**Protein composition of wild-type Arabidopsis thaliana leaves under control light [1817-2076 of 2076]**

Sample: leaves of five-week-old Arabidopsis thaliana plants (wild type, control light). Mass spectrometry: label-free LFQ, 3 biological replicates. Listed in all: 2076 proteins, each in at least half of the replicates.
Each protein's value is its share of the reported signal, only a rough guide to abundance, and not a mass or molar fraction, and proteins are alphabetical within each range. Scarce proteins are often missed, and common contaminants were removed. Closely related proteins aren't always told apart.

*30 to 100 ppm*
2-OXOGLUTARATE, 2-oxoglutarate (2OG) and Fe(II)-dependent oxygenase superfamily protein
ABC1K1, Protein ACTIVITY OF BC1 COMPLEX KINASE 1, chloroplastic
ABC1K3, Protein ACTIVITY OF BC1 COMPLEX KINASE 3, chloroplastic
ABCF4, ABC transporter F family member 4
ABCI7, Protein ABCI7, chloroplastic
ACLB-2, ATP-citrate synthase beta chain protein 2
ACX1, Peroxisomal acyl-coenzyme A oxidase 1
ACX4, Acyl-coenzyme A oxidase 4, peroxisomal
AGD9, Probable ADP-ribosylation factor GTPase-activating protein AGD9
AGLU1, Maltase
AHASS2, Acetolactate synthase small subunit 2, chloroplastic
ALDH10A9, Aminoaldehyde dehydrogenase ALDH10A9, peroxisomal
ALPHAC-AD/ALPHA-ADR, AP-2 complex subunit alpha-2
ANN4, Annexin D4
AP4M, AP-4 complex subunit mu
APF2, Aspartyl protease family protein 2
APG, GDSL esterase/lipase APG
ARP4, Actin-related protein 4
ASP3, Aspartate aminotransferase 3, chloroplastic
At1g05350, Ubiquitin-like modifier-activating enzyme 5
At1g26550, Peptidyl-prolyl cis-trans isomerase
At1g26850, Probable methyltransferase PMT2
At1g27385, Phosphoribosylformylglycinamidine synthase
At1g33810, Zinc finger/BTB domain protein
At1g43190, Polypyrimidine tract-binding protein homolog 3
At1g48610, Putative DNA-binding protein At1g48610
At1g50380, Prolyl endopeptidase
At1g50450, At1g50450/F11F12_20
At1g63660, GMP synthase [glutamine-hydrolyzing]
At1g67680, Signal recognition particle subunit SRP72
At1g79720, At1g79720
At2g20760, Clathrin light chain 1
At2g29290, Tropinone reductase homolog At2g29290
At2g34160, Uncharacterized protein At2g34160
At2g40290, Eukaryotic translation initiation factor 2 subunit alpha homolog
At2g44050, 6,7-dimethyl-8-ribityllumazine synthase, chloroplastic
At2g44210, At2g44210/F4I1.2
At2g45300, 3-phosphoshikimate 1-carboxyvinyltransferase, chloroplastic
At2g45640, Histone deacetylase complex subunit SAP18
At2g46540, At2g46540/F11C10.23
At3g18940, Proteasome assembly chaperone 2
At3g26720, Alpha-mannosidase At3g26720
At3g46100, Histidine--tRNA ligase, chloroplastic/mitochondrial
At4g03200, Catalytics
At4g10060, Non-lysosomal glucosylceramidase
At4g28300, Formin-like protein (DUF1421)
At4g34730, Probable ribosome-binding factor A, chloroplastic
At4g35360, At4g35360/F23E12_80
At4g38225, Glycerol kinase
At5g02940, Putative ion channel POLLUX-like 1
At5g09620, Octicosapeptide/Phox/Bem1p family protein
At5g11680, Classical AGP protein
At5g12950, Proline-tRNA ligase (DUF1680)
At5g38830, Cysteine--tRNA ligase 2, cytoplasmic
At5g44320, Eukaryotic translation initiation factor 3 subunit D
At5g46420, 16S rRNA processing protein RimM family
At5g47890, NADH dehydrogenase [ubiquinone] 1 alpha subcomplex subunit 2
At5g48960, HAD-superfamily hydrolase, subfamily IG, 5'-nucleotidase
At5g64816, Uncharacterized protein At5g64816
At5g66470, GTPase ERA-like, chloroplastic
ATE1, ATPase E1
BCA5, Beta carbonic anhydrase 5, chloroplastic
BETAC-AD, Beta-adaptin-like protein C
BIG5, Brefeldin A-inhibited guanine nucleotide-exchange protein 5
BLP3, AT3g56130/F18O21_90
BRN1, RNA-binding protein BRN1
BRR2A, DExH-box ATP-dependent RNA helicase DExH12
CFM4, RNA-binding CRS1 / YhbY (CRM) domain protein
CHI1, Chalcone--flavanone isomerase 1
CM1, Chorismate mutase 1, chloroplastic
CPN10-1, 10 kDa chaperonin 1, chloroplastic
CRTISO, Prolycopene isomerase, chloroplastic
CSI1, Protein CELLULOSE SYNTHASE INTERACTIVE 1
CSN3, COP9 signalosome complex subunit 3
CSN4, COP9 signalosome complex subunit 4
CSP1, Cold shock protein 1
CSP4, Cold shock domain-containing protein 4
CURT1D, Protein CURVATURE THYLAKOID 1D, chloroplastic
CWINV1, Beta-fructofuranosidase, insoluble isoenzyme CWINV1
CXE5, Probable carboxylesterase 5
CXE7, Probable carboxylesterase 7
CYP706A6, At4g12320
CYP79F1, Dihomomethionine N-hydroxylase
CYSD1, Bifunctional L-3-cyanoalanine synthase/cysteine synthase D1
DCL, Protein DCL homolog, chloroplastic
DIR20/DIR22, Dirigent protein 20
DJ1F, DJ-1 protein homolog F
DJA7, Molecular chaperone Hsp40/DnaJ family protein
DL4585C, Poly(U)-specific endoribonuclease-B protein
DRP1E, Phragmoplastin DRP1E
DSK2B, Ubiquitin domain-containing protein DSK2b
DXS, 1-deoxy-D-xylulose-5-phosphate synthase, chloroplastic
ECT2, YTH domain-containing protein ECT2
EIF4B2, Eukaryotic translation initiation factor 4B2
EIF4B3, Eukaryotic translation initiation factor 4B3
EIF4E1, Eukaryotic translation initiation factor 4E-1
EIF4G, Eukaryotic translation initiation factor 4G
EIF5B1, Eukaryotic translation initiation factor 5B
EIF6-2, Eukaryotic translation initiation factor 6-2
ELF5A-3, Eukaryotic translation initiation factor 5A-3
EMB2731, ER membrane protein complex subunit 8/9 homolog
EMB2768, Tyrosine--tRNA ligase, chloroplastic/mitochondrial
ENODL14, Early nodulin-like protein 14
ERD7, Protein EARLY-RESPONSIVE TO DEHYDRATION 7, chloroplastic
ERDJ2A, DnaJ protein ERDJ2A
F17A17.6, thiohydroximate-O-sulfate sulfate/sulfur-lyase (nitrile-forming)
F27H5_130, Palmitoyl-protein thioesterase 1
FAD7, sn-2 acyl-lipid omega-3 desaturase (ferredoxin), chloroplastic
FAHD1, Oxaloacetate tautomerase FAHD1, mitochondrial
FIP1, GEM-like protein 1
FKBP20-2, Peptidyl-prolyl cis-trans isomerase FKBP20-2, chloroplastic
FLDH, NAD(P)-binding Rossmann-fold superfamily protein
FLN2, Fructokinase-like 2, chloroplastic
FLS1, Flavonol synthase/flavanone 3-hydroxylase
FOLD4, Bifunctional protein FolD 4, chloroplastic
FTSH9, ATP-dependent zinc metalloprotease FTSH 9, chloroplastic
GASA1, Gibberellin-regulated protein 1
GAUT8/GAUT9, Galacturonosyltransferase 8
GLDH, L-galactono-1,4-lactone dehydrogenase, mitochondrial
GSTU16, Glutathione S-transferase U16
HACL, 2-hydroxyacyl-CoA lyase
HISN2, Histidine biosynthesis bifunctional protein hisIE, chloroplastic
HISN6B/HISN6A, Histidinol-phosphate aminotransferase 2, chloroplastic
HIT4, Protein HEAT INTOLERANT 4
HLB1, Protein HLB1
HLP1, RNA-binding (RRM/RBD/RNP motifs) family protein
HON4, At3g18035
HSP70-2/HSP70-18, Heat shock 70 kDa protein 2
HXK2, Hexokinase-2
IBI1, Aspartate--tRNA ligase 2, cytoplasmic
KOR, Endoglucanase 25
KRATOS, Transmembrane protein
LA1, La protein 1
LESV, Protein LIKE EARLY STARVATION, chloroplastic
LIP2, Octanoyltransferase LIP2, mitochondrial
LSF2, Phosphoglucan phosphatase LSF2, chloroplastic
LSMT-L, [Fructose-bisphosphate aldolase]-lysine N-methyltransferase, chloroplastic
MAP2B, Methionine aminopeptidase 2B
MAP65-1, 65-kDa microtubule-associated protein 1
MDB19.5, Alpha/beta-Hydrolases superfamily protein
MENB, 1,4-dihydroxy-2-naphthoyl-CoA synthase, peroxisomal
MJC20.7, Metal-dependent protein hydrolase
MORF2, Multiple organellar RNA editing factor 2, chloroplastic
MPK4, Mitogen-activated protein kinase 4
MRH10.6, Nuclear transport factor 2 (NTF2) family protein with RNA binding (RRM-RBD-RNP motifs) domain-containing protein
MSRB1, Peptide methionine sulfoxide reductase B1, chloroplastic
MSSP1, Monosaccharide-sensing protein 1
MTG10.17, ATP-dependent Clp protease ATP-binding subunit
NAPRT2/NAPRT1, Nicotinate phosphoribosyltransferase 2
NUDT26, Nudix hydrolase 26, chloroplastic
NUDT3, Nudix hydrolase 3
OEP80, Outer envelope protein 80, chloroplastic
OTU2, OVARIAN TUMOR DOMAIN-containing deubiquitinating enzyme 2
OXP1, 5-oxoprolinase 1
PAL2, Phenylalanine ammonia-lyase 2
PATL3, Patellin-3
PCS1, Glutathione gamma-glutamylcysteinyltransferase 1
PDIL1-3, Protein disulfide isomerase-like 1-3
PECT1, Ethanolamine-phosphate cytidylyltransferase
PEX14, Peroxisomal membrane protein PEX14
PFD1, Prefoldin subunit 1
PFP-ALPHA2, Pyrophosphate--fructose 6-phosphate 1-phosphotransferase subunit alpha 2
PURA1, Transcription factor Pur-alpha 1
PXM16, Insulin-degrading enzyme-like 1, peroxisomal
PYL1, Abscisic acid receptor PYL1
PYRD, Riboflavin biosynthesis protein PYRD, chloroplastic
RANBP1B, Ran-binding protein 1 homolog b
RD21B, Probable cysteine protease RD21B
RH26, DEAD-box ATP-dependent RNA helicase 26
RNJ, Ribonuclease J
RPL38A, Large ribosomal subunit protein eL38z/eL38y
RPN5A/RPN5B, 26S proteasome non-ATPase regulatory subunit 12 homolog A
RPN8A, 26S proteasome non-ATPase regulatory subunit 7 homolog A
rpoA, DNA-directed RNA polymerase subunit alpha
rpoC2, DNA-directed RNA polymerase subunit beta''
RPP8/RPP8L4, Disease resistance protein RPP8
SBT1.3, Subtilisin-like protease SBT1.3
SCL30A/SCL33, Serine/arginine-rich SC35-like splicing factor SCL30A
SCP2, Sterol carrier protein 2
SCPL24, Serine carboxypeptidase 24
SCPL26, Serine carboxypeptidase-like 26
SDR/SAG13, Tropinone reductase homolog At2g29360
SG1, protein SLOW GREEN 1, chloroplastic
SGPP, Haloacid dehalogenase-like hydrolase domain-containing protein Sgpp
SHM2, Serine hydroxymethyltransferase 2, mitochondrial
SLP1, SPFH/Band 7/PHB domain-containing membrane-associated protein family
SPI-1, At1g71950
SPPA, Serine protease SPPA, chloroplastic
SR34A, Serine/arginine-rich splicing factor SR34A
STR2, Thiosulfate/3-mercaptopyruvate sulfurtransferase 2
STT3A, Dolichyl-diphosphooligosaccharide--protein glycosyltransferase subunit STT3A
SWIB2, Expressed protein
SYP71, Syntaxin-71
T20H2.2, Thioredoxin superfamily protein
T5P19_110, GroES-like zinc-binding alcohol dehydrogenase family protein
TATA, Sec-independent protein translocase protein TATA, chloroplastic
TMN3/TMN2, Transmembrane 9 superfamily member 3
TOC34, Translocase of chloroplast 34, chloroplastic
TOL1, TOM1-like protein 1
TOL3, TOM1-like protein 3
TPL/TPR1, Protein TOPLESS
TPLATE, Protein TPLATE
TPR4, Tetratricopeptide repeat (TPR)-like superfamily protein
TUBA1, Tubulin alpha-1 chain
TUBB8, Tubulin beta-8 chain
UBP13, Ubiquitin C-terminal hydrolase 13
UGGT, UDP-glucose:glycoprotein glucosyltransferase
UGT72B1, UDP-glycosyltransferase 72B1
UGT74D1, UDP-glycosyltransferase 74D1
UGT75C1, UDP-glycosyltransferase 75C1
UPL2, E3 ubiquitin-protein ligase UPL2
UPL3, E3 ubiquitin-protein ligase UPL3
UXS4/UXS2, UDP-glucuronic acid decarboxylase 4
VAMP721/VAMP722/VAMP726/…, Vesicle-associated membrane protein 721
VIP2/VIP1, Inositol hexakisphosphate and diphosphoinositol-pentakisphosphate kinase VIP2
VIP3, WD repeat-containing protein VIP3
VPS32.2, Vacuolar protein sorting-associated protein 32 homolog 2
VTE1, Tocopherol cyclase, chloroplastic
WAK1/WAKL8/WAK5/…, Wall-associated receptor kinase 1
WHY3, Single-stranded DNA-binding protein WHY3, chloroplastic
XK2, Xylulose kinase 2

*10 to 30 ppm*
ACIP1, Ankyrin repeat 30A-like protein (DUF662)
ALDH3H1, Aldehyde dehydrogenase family 3 member H1
At1g59960, NAD(P)-linked oxidoreductase superfamily protein
At2g23820, 5'-deoxynucleotidase
At5g07830, Heparanase-like protein 1
At5g13560, At5g13560
At5g16590, Probable inactive receptor kinase At5g16590
B''GAMMA/B''BETA, Probable serine/threonine protein phosphatase 2A regulatory subunit B''gamma
CHS, Chalcone synthase
CHUP1, Protein CHUP1, chloroplastic
CML10, Calmodulin-like protein 10
CML14, Probable calcium-binding protein CML14
DRP3A, Dynamin-related protein 3A
ECA4/ECA1, Calcium-transporting ATPase 4, endoplasmic reticulum-type
ECH2, Enoyl-CoA hydratase 2, peroxisomal
ECT5, YTH domain-containing family protein
EIF(ISO)4G2, Eukaryotic translation initiation factor isoform 4G-2
F3H, Naringenin,2-oxoglutarate 3-dioxygenase
FDH, 3-ketoacyl-CoA synthase 10
HCF164, Thioredoxin-like protein HCF164, chloroplastic
HSP70-4, Heat shock 70 kDa protein 4
IQD32, Protein IQ-DOMAIN 32
JAL5, Jacalin-related lectin 5
Mge2, GrpE protein homolog 2, mitochondrial
NAP1;3, Nucleosome assembly protein 1;3
NBP35, Cytosolic Fe-S cluster assembly factor NBP35
NSP5, Thiohydroximate-O-sulfate sulfur/sulfate-lyase (nitrile-forming) NSP5
OVA1, Methionine--tRNA ligase, chloroplastic/mitochondrial
OVA7, Serine--tRNA ligase, chloroplastic/mitochondrial
PAO, Pheophorbide a oxygenase, chloroplastic
PDCB4/At1g26450, PLASMODESMATA CALLOSE-BINDING PROTEIN 4
PER32, Peroxidase 32
PLR1, Pyridoxal reductase, chloroplastic
PSL4, Glucosidase 2 subunit beta
RAE1, Protein RAE1
TIM9, Mitochondrial import inner membrane translocase subunit TIM9
U2A', U2 small nuclear ribonucleoprotein A'
UFD1

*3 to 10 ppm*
LON2, Lon protease homolog 2, peroxisomal